Danio rerio Acyl-CoA-binding protein (dbi) [Q6P5L2]

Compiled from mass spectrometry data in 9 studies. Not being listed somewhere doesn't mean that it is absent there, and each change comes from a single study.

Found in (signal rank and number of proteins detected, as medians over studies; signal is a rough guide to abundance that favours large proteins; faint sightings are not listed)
  liver: #140 of 3000 (2 studies, 70 to 220)
  ventricle: #280 of 5000 (1 study)
  atrium: #430 of 5300 (1 study)
  eye: #350 of 2700 (1 study)
  endothelial cells: #310 of 2000 (1 study)
  larval trunk: #550 of 5700 (1 study)
  testis: #320 of 1100 (1 study)
  sperm: #1100 of 4700 (1 study)
  heart: #590 of 1200 (1 study)
  PAC2 cells: #2800 of 6400 (1 study)